**Cmb (PCM1) TurboID proximity partners in the detergent-insoluble fraction of Drosophila S2 cells**

Combover (Cmb) is the Drosophila counterpart of PCM1, the scaffold protein of centriolar satellites, the small granules that cluster around centrosomes. S2 cells expressed TurboID fused to Cmb from an inducible metallothionein promoter, and control cells expressed TurboID without Cmb. TurboID biotinylates proteins within a few nanometres of the fusion. Cells were split into detergent-soluble and detergent-insoluble (cytoskeletal) fractions, and biotinylated proteins were captured from the insoluble fraction on streptavidin beads.

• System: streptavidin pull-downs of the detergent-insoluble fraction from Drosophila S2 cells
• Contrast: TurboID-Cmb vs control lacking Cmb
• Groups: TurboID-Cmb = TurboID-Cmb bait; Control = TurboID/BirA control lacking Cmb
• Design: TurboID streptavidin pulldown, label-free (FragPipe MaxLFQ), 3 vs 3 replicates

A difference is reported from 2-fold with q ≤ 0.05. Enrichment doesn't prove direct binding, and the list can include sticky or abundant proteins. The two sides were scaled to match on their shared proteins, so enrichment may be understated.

Of 144 proteins tested, 25 were enriched.

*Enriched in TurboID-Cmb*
gene,accession,name,fold_change,consistent_replicates
sip2,Q7KTL5,LD08056p,17×,3/3

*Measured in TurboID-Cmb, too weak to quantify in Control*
gene,protein_id,protein_name,replicates_detected
cmb,Q9VU76,"Combover, isoform A",3/3
Traf-like,Q8IR14,RE66324p,3/3
Sas-4,Q9VI72,Spindle assembly abnormal 4,3/3
Plp,Q400N2,"Pericentrin-like protein, isoform F",3/3
Nup358,A0A0B4K7J2,E3 SUMO-protein ligase RanBP2,3/3
spd-2,Q9VV79,BcDNA.LD24702,3/3
lig,Q86S05,Protein lingerer,3/3
cora,Q9V8R9,Protein 4.1 homolog,3/3
Gyf,Q7KQM6,GIGYF family protein Gyf,3/3
4E-T,Q8IH18,Eukaryotic translation initiation factor 4E transporter,3/3
eRF3,Q9VK85,"Eukaryotic translation release factor 3, isoform A",3/3
Svil,X2JAM4,"Supervillin, isoform AE",3/3
gek,Q9W1B0,Serine/threonine-protein kinase Genghis Khan,3/3
Edc3,Q9VVI2,Enhancer of mRNA-decapping protein 3,3/3
Dlg5,Q9VKG8,"Discs large 5, isoform A",3/3
RpL37-1,Q9VXX8,Large ribosomal subunit protein eL37A,3/3
Nup54,Q9V6B9,Probable nucleoporin Nup54,3/3
CCT8,Q7K3J0,T-complex protein 1 subunit theta,3/3
mib1,Q9VUX2,E3 ubiquitin-protein ligase mind-bomb,3/3
Nup98-96,Q9VCH5,Nuclear pore complex protein Nup98-Nup96,3/3
DCP1,Q9W1H5,"Decapping protein 1, isoform A",3/3
Ttc1,Q9VEV3,Tetratricopeptide repeat protein 1,3/3
mask,Q9VCA8,Ankyrin repeat and KH domain-containing protein mask,3/3
Dmel\CG7139,Q9XZ11,Smr domain-containing protein,3/3

Several core centrosome proteins are detected only with the Cmb fusion, among them Sas-4, Pericentrin-like protein (Plp) and Spd-2. Alongside them sit nuclear pore proteins (Nup358, Nup98-96), the translational repressors 4E-T and Gyf, and the release factor eRF3. Proximity labelling reports nearness, not direct binding.